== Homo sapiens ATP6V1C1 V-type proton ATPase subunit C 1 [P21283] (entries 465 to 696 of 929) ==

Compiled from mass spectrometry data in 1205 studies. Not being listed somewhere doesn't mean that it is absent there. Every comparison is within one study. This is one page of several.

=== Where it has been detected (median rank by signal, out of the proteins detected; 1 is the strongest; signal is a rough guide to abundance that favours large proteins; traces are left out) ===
endothelial cells [rank 1700 of 4300 (1 study)]
Flp-In T-REx 293 cells [rank 2400 of 8300 (1 study)]
fibroblasts [rank 2200 of 7000 (4 studies, 1200 to 2900)]
tear fluid [rank 1500 of 3100 (4 studies, 800 to 1600)]
AC16 cells (Homo sapiens with Severe acute respiratory syndrome coronavirus 2) [rank 1700 of 4400 (1 study)]
SK-N-BE(2) cells [rank 2100 of 6600 (2 studies, 2100 to 2200)]
lung tumor [rank 1800 of 4700 (5 studies, 1200 to 2200)]
KM12 cells [rank 2000 of 5500 (2 studies, 570 to 3300)]
NCI-H1650 cells [rank 1500 of 3300 (1 study)]
enteroids [rank 2100 of 6300 (1 study)]
C-28/I2 cells [rank 1600 of 3800 (1 study)]
Hs 766T cells [rank 1300 of 2400 (2 studies, 1200 to 1400)]
jejunal mucosa [rank 2100 of 6400 (1 study)]
HUVEC-CS cells [rank 2000 of 5900 (1 study)]
NCI-H838 cells [rank 1500 of 3100 (1 study)]
786-O cells [rank 1100 of 1600 (3 studies, 260 to 1200)]
keratinocytes [rank 1700 of 4100 (6 studies, 1300 to 2300)]
HEK293A cells [rank 1800 of 4400 (1 study)]
HPAF-II cells [rank 1700 of 3800 (2 studies, 1500 to 1800)]
Merkel cell carcinoma xenograft tumor (Homo sapiens with Mus musculus) [rank 2800 of 11000 (1 study)]
ECRF24 cells [rank 1500 of 3300 (1 study)]
HEK293T cells [rank 2000 of 5700 (37 studies, middle half 1400 to 2400)]
N/TERT keratinocytes [rank 1800 of 4700 (1 study)]
KURAMOCHI cells [rank 1900 of 5100 (1 study)]
SCaBER cells [rank 2000 of 5400 (1 study)]
hepatic progenitor cells [rank 1600 of 3400 (1 study)]
SK-N-BE(2) cells (Homo sapiens with Human alphaherpesvirus 3) [rank 2000 of 5600 (1 study)]
Caki-2 cells [rank 1600 of 3300 (1 study)]
SeAx cells [rank 1600 of 3500 (1 study)]
JHOC-5 cells [rank 2200 of 6900 (2 studies, 1700 to 2800)]
bone marrow reticulocytes [rank 1100 of 1700 (1 study)]
bone marrow stromal stem cells [rank 1700 of 3700 (1 study)]
luminal progenitor cells [rank 2100 of 5800 (1 study)]
thoracic aorta [rank 2300 of 6800 (1 study)]
tumor interstitial fluid [rank 1300 of 2200 (1 study)]
HEK293 cells [rank 2100 of 6100 (41 studies, middle half 1600 to 2400)]
sperm [rank 1900 of 5000 (4 studies, 980 to 2800)]
RPMI-8226 cells [rank 2200 of 6200 (2 studies, 1500 to 2800)]
naive pluripotent stem cells [rank 1800 of 4300 (1 study)]
lung microvascular endothelial cells [rank 1900 of 4600 (1 study)]
MM.1S cells [rank 2100 of 5600 (8 studies, middle half 1700 to 2400)]
LGG275 astrocytoma cells [rank 2000 of 5300 (1 study)]
PeTa cells [rank 1700 of 3700 (1 study)]
colon [rank 1900 of 4400 (5 studies, 1500 to 2100)]
PL45 cells [rank 1400 of 2500 (1 study)]
PSN1 cells [rank 2600 of 8900 (1 study)]
BE(2)-C cells [rank 2100 of 5400 (2 studies, 1900 to 2200)]
T2 cells [rank 1900 of 4700 (1 study)]
Caki-1 cells [rank 1500 of 2800 (2 studies, 1400 to 1500)]
tumor pericytes [rank 2100 of 5600 (1 study)]
SD-1 cells [rank 2100 of 5700 (1 study)]
peripheral blood leukemia cells [rank 2100 of 5600 (3 studies, 1600 to 2300)]
NCI-H2030 cells [rank 2100 of 5600 (2 studies, 1800 to 2500)]
AMO-1 cells [rank 2100 of 5300 (1 study)]
breast tumor [rank 1800 of 4000 (4 studies, 1200 to 2800)]
ReN-derived astrocytes [rank 1400 of 2300 (1 study)]
CD4+ T cells [rank 2500 of 7700 (2 studies, 1500 to 3500)]
differentiated neurons [rank 1600 of 3200 (1 study)]
peripheral blood AML blasts [rank 2100 of 5500 (1 study)]
SK-N-SH cells (Homo sapiens with Severe acute respiratory syndrome coronavirus 2) [rank 2000 of 4600 (1 study)]
LN-18 cells [rank 1400 of 2300 (1 study)]
fibroblastic foci [rank 1500 of 2700 (1 study)]
A549 cells (Homo sapiens with Severe acute respiratory syndrome coronavirus 2) [rank 1900 of 4500 (3 studies, 1700 to 2000)]
LX-2 cells [rank 2500 of 7300 (2 studies, 1900 to 3000)]
induced hepatocytes [rank 2200 of 5900 (1 study)]
exocrine pancreas [rank 2200 of 5800 (2 studies, 2100 to 2300)]
HepG2 cells [rank 2200 of 5800 (21 studies, middle half 1600 to 2600)]
HBLAK cells [rank 1400 of 2400 (1 study)]
SUIT-2 cells [rank 1300 of 2100 (1 study)]
OVCAR-8 cells [rank 1900 of 4100 (2 studies, 1400 to 2300)]
VCaP cells [rank 2300 of 6300 (2 studies, 1900 to 2700)]
KGN cells [rank 1900 of 4100 (3 studies, 1600 to 2000)]
NCI-H1975 cells [rank 2200 of 5500 (2 studies, 1700 to 2600)]
2102Ep cells [rank 1600 of 3200 (1 study)]
jejunal enteroids [rank 2400 of 6700 (1 study)]
pancreatic stroma [rank 2100 of 5300 (1 study)]
Capan-2 cells [rank 1400 of 2400 (3 studies, 1300 to 2000)]
SU.86.86 cells [rank 2600 of 7900 (1 study)]
DLD-1 cells [rank 2000 of 4600 (7 studies, 1300 to 2500)]
umbilical vein endothelial cells [rank 2200 of 5600 (4 studies, 1200 to 2900)]
liver metastasis [rank 2500 of 7000 (1 study)]
CHLA-266 cells [rank 1500 of 2700 (1 study)]
WM-266-4 cells [rank 1500 of 2500 (1 study)]
infrarenal aorta [rank 1400 of 2300 (1 study)]
A2780 cells [rank 2500 of 7300 (3 studies, 2100 to 2900)]
OCI cells [rank 1600 of 2900 (1 study)]
BJ-5ta cells [rank 2400 of 6400 (1 study)]
bronchial epithelial cells [rank 2000 of 4600 (2 studies, 1900 to 2100)]
LPS141 cells [rank 2400 of 6600 (1 study)]
H226 cells [rank 1700 of 3100 (1 study)]
IMR-90 cells [rank 2600 of 7500 (1 study)]
SCC13 cells [rank 2000 of 4400 (1 study)]
HL-60 cells [rank 2300 of 5700 (3 studies, 1800 to 2600)]
heart left ventricle [rank 2500 of 6800 (2 studies, 2000 to 3000)]
SK-BR-3 cells [rank 2300 of 5600 (3 studies, 1100 to 3000)]
skeletal muscle fibers [rank 1700 of 3200 (1 study)]
AGS cells [rank 2200 of 5300 (3 studies, 2100 to 2500)]
adipose-derived stem cells [rank 1700 of 3100 (1 study)]
HFF-1 cells (Homo sapiens with Monkeypox virus) [rank 1700 of 3000 (1 study)]
bronchial epithelial cells (Homo sapiens with Severe acute respiratory syndrome-related coronavirus) [rank 2200 of 5400 (1 study)]
bronchial epithelial cells (Homo sapiens with Severe acute respiratory syndrome coronavirus 2) [rank 2200 of 5400 (1 study)]
AML blasts [rank 2300 of 5800 (2 studies, 2000 to 2700)]
H4 neuroglioma cells [rank 1800 of 3500 (1 study)]
SW480 and SW620 cells [rank 1900 of 3700 (1 study)]
CD8+ CAR-T cells [rank 2500 of 6400 (1 study)]
MKN45 cells [rank 1500 of 2400 (1 study)]
hepatocyte spheroids [rank 1800 of 3200 (3 studies, 1600 to 2100)]
MelJuSo cells [rank 2200 of 5000 (2 studies, 2100 to 2300)]
colon mucosa [rank 1900 of 3700 (4 studies, 1800 to 2300)]
DKFZ-BT40 cells [rank 2300 of 5600 (1 study)]
bile duct [rank 2100 of 4600 (1 study)]
T cells [rank 1800 of 3500 (4 studies, 1400 to 2100)]
SQ20B cells [rank 1800 of 3200 (1 study)]
ABC-1 cells [rank 1800 of 3300 (1 study)]
SiHa cells (Homo sapiens with Human papillomavirus type 16) [rank 2000 of 3900 (1 study)]
myotubes [rank 2200 of 4800 (1 study)]
metastatic pancreatic ductal adenocarcinoma tumor [rank 2600 of 7000 (1 study)]
bone marrow leukemic blasts [rank 1500 of 2200 (1 study)]
tumor [rank 2500 of 6200 (1 study)]
RPTEC/TERT1 cells [rank 1600 of 2700 (1 study)]
SCC61 cells [rank 1800 of 3300 (1 study)]
HMC3 cells [rank 2900 of 8100 (2 studies, 820 to 4900)]
ileum [rank 1900 of 3500 (1 study)]
prostate cancer cells [rank 2900 of 8400 (2 studies, 2500 to 3400)]
MFM223 and MDA-MB-231 cells [rank 2700 of 6900 (1 study)]
MUTZ-3 cells [rank 2100 of 4200 (1 study)]
pluripotent stem cell-derived neurons [rank 2100 of 4100 (1 study)]
adrenal medulla [rank 1600 of 2400 (1 study)]
stratum corneum [rank 1900 of 3500 (1 study)]
NIH:OVCAR-3 cells [rank 2300 of 4900 (1 study)]
NUGC cells [rank 1500 of 2200 (1 study)]
colon organoids [rank 2400 of 5400 (2 studies, 1800 to 3000)]
colon goblet cells [rank 2700 of 6800 (1 study)]
transplanted colon organoids [rank 2200 of 4700 (1 study)]
LM3 cells [rank 2400 of 5300 (1 study)]
H9 embryonic stem cells [rank 2200 of 4600 (1 study)]
nasal epithelium ALI culture [rank 2100 of 4300 (1 study)]
cardiac organoids [rank 2400 of 5200 (2 studies, 670 to 4100)]
prostate tumor orthograft (Homo sapiens with Mus musculus) [rank 1800 of 3000 (1 study)]
DKFZ-BT66 cells [rank 2500 of 5700 (1 study)]
HCT-15 cells [rank 2500 of 5900 (2 studies, 1400 to 3700)]
P12-ICHIKAWA cells [rank 1900 of 3300 (1 study)]
trophectoderm stem cells [rank 1800 of 3000 (1 study)]
IGROV1 cells [rank 2400 of 5200 (1 study)]
LP-1 cells [rank 3000 of 8100 (1 study)]
neural stem cells [rank 3000 of 8400 (2 studies, 2700 to 3300)]
thymus [rank 1800 of 3100 (1 study)]
C1R cells [rank 1600 of 2200 (1 study)]
teratoma [rank 1900 of 3400 (1 study)]
stem cell-derived cardiomyocyte aggregates [rank 2100 of 4000 (1 study)]
RC-K8 cells [rank 2900 of 7800 (1 study)]
colorectal adenoma [rank 2400 of 5200 (2 studies, 1900 to 2900)]
trigeminal ganglion [rank 1600 of 2300 (1 study)]
brain microvascular endothelial cells [rank 2300 of 4900 (5 studies, 1900 to 2600)]
ES-2 cells [rank 2300 of 4800 (1 study)]
OVCAR-3 cells [rank 3100 of 8700 (2 studies, 2000 to 4200)]
C3A cells [rank 2000 of 3400 (1 study)]
HEK293 Flp-In cells [rank 3100 of 8400 (1 study)]
nasal epithelium ALI culture (Homo sapiens with Severe acute respiratory syndrome coronavirus 2) [rank 2200 of 4300 (1 study)]
OE33 cells [rank 2300 of 4600 (2 studies, 2000 to 2500)]
epidermis of skin equivalent [rank 2000 of 3700 (1 study)]
myocardium [rank 1800 of 2800 (1 study)]
HPDE cells [rank 1700 of 2500 (1 study)]
diffuse intrinsic pontine glioma cells [rank 2200 of 4100 (1 study)]
HSMM-C3 cells [rank 2200 of 4100 (1 study)]
Huh7 xenograft tumor (Homo sapiens with Mus musculus) [rank 2300 of 4400 (1 study)]
HK-2 cells [rank 2300 of 4600 (2 studies, 1900 to 2700)]
left atrium [rank 2500 of 5300 (1 study)]
skin [rank 2100 of 3700 (7 studies, 1200 to 3200)]
OV81.2 cells [rank 2900 of 7200 (1 study)]
meibomian gland carcinoma cells [rank 2100 of 3800 (1 study)]
HK-2 cells (Homo sapiens with Severe acute respiratory syndrome coronavirus 2) [rank 2300 of 4300 (1 study)]
prostate cancer organoids [rank 2900 of 7100 (1 study)]
OV231 cells [rank 2900 of 7200 (1 study)]
BeWo b30 cells [rank 2200 of 4000 (1 study)]
HPB-ALL cells [rank 2000 of 3200 (1 study)]
chronic lymphocytic leukemia cells [rank 2100 of 3600 (2 studies, 1700 to 2500)]
ChiPS4 cells [rank 2200 of 3900 (1 study)]
medulloblastoma [rank 3000 of 7700 (2 studies, 2700 to 3400)]
H4 cells [rank 2500 of 5100 (1 study)]
HMy2.C1R cells [rank 3100 of 7700 (1 study)]
MDA-MB-415 cells [rank 2200 of 4000 (1 study)]
JeKo-1 cells [rank 2600 of 5500 (1 study)]
ALL-SIL cells [rank 2000 of 3300 (1 study)]
CCRF-CEM cells [rank 2100 of 3600 (1 study)]
liver [rank 2400 of 4800 (17 studies, middle half 2000 to 2700)]
HGEK-16 gingival keratinocytes (Homo sapiens with Aggregatibacter actinomycetemcomitans) [rank 2000 of 3300 (1 study)]
brown adipocytes [rank 1900 of 3100 (1 study)]
olfactory neuroepithelial cells [rank 1900 of 2900 (1 study)]
OPM-2 cells [rank 3200 of 8100 (1 study)]
A549-ACE2 cells (Homo sapiens with Severe acute respiratory syndrome-related coronavirus) [rank 2700 of 5700 (1 study)]
peripheral blood leukocytes [rank 2300 of 4100 (1 study)]
LN-229 cells [rank 1900 of 2900 (1 study)]
skin tumor [rank 2900 of 6500 (1 study)]
right atrium [rank 2600 of 5200 (2 studies, 2500 to 2700)]
colorectal tumor [rank 2300 of 4000 (5 studies, 1500 to 3300)]
left ventricle [rank 2700 of 5600 (4 studies, 2400 to 3100)]
MOLT-16 cells [rank 2100 of 3400 (1 study)]
HMEC-1 cells [rank 2100 of 3300 (1 study)]
endometrium [rank 2300 of 4000 (1 study)]
SW48 cells [rank 2100 of 3400 (1 study)]
neural progenitor cells [rank 3100 of 7300 (3 studies, 1600 to 3600)]
skin organoid epidermis [rank 3100 of 7100 (1 study)]
SNU-387 cells [rank 2900 of 6300 (2 studies, 2800 to 3000)]
HGEK-16 gingival keratinocytes (Homo sapiens with Aggregatibacter aphrophilus with Aggregatibacter actinomycetemcomitans) [rank 2100 of 3300 (1 study)]
SUP-T1 cells [rank 2000 of 3100 (1 study)]
memory T cells [rank 2700 of 5500 (1 study)]
ERα-CALUX cells [rank 2500 of 4700 (1 study)]
iPSC-derived astrocytes [rank 3000 of 6800 (4 studies, 1500 to 3300)]
HD-MB03 cells [rank 2400 of 4300 (2 studies, 2000 to 2900)]
adipocytes [rank 2300 of 3700 (2 studies, 1400 to 3100)]
thyroid gland [rank 2400 of 4100 (2 studies, 1900 to 2900)]
CD4+CCR6+ T cells [rank 2600 of 5000 (1 study)]
adrenal gland [rank 3000 of 6300 (3 studies, 2400 to 4000)]
medulloblastoma tumor [rank 3400 of 8300 (1 study)]
PEER cells [rank 2200 of 3400 (1 study)]
143B cells [rank 2500 of 4500 (1 study)]
HGEK-16 gingival keratinocytes (Homo sapiens with Aggregatibacter aphrophilus) [rank 2200 of 3300 (1 study)]
NT2-D1 cells [rank 2600 of 4800 (1 study)]
HBEC3-KT cells [rank 2600 of 4600 (1 study)]
CD34+ bone marrow cells [rank 2400 of 4100 (1 study)]
HGEK-16 gingival keratinocytes [rank 2100 of 3100 (1 study)]
SK-HEP-1 cells [rank 2300 of 3600 (1 study)]
subcutaneous adipose tissue [rank 2600 of 4800 (2 studies, 2500 to 2800)]
BxPC-3 cells [rank 2300 of 3400 (2 studies, 2200 to 2300)]
hepatocytes [rank 2500 of 4300 (6 studies, 1700 to 3200)]
olfactory mucosa [rank 2200 of 3300 (1 study)]
BT40 cells [rank 2600 of 4600 (1 study)]
Expi293F cells [rank 2300 of 3400 (1 study)]
patient-derived glioblastoma cells [rank 2500 of 4100 (1 study)]
kidney organoids [rank 2600 of 4200 (1 study)]
esophagus [rank 3000 of 5900 (2 studies, 2200 to 3900)]